## Rattus norvegicus Ltbp2 Latent-transforming growth factor beta-binding protein 2

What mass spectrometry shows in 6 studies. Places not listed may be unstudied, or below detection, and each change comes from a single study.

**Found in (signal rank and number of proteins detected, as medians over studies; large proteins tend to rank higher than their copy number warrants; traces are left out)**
bone marrow mesenchymal stromal cells	#670 of 7300 (1 study)
cardiac fibroblasts	#980 of 2800 (1 study)
spleen	#1700 of 2600 (1 study)
lung	#2700 of 5100 (3 studies, 820 to 3700)
astrocytes	#2400 of 3700 (1 study)

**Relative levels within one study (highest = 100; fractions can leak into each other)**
brain 100, kidney 24, lung 22, spleen 6, down to testis 4

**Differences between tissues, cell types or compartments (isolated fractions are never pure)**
liver vs brain, in Rattus norvegicus: 35× lower (n=8, technical repeats)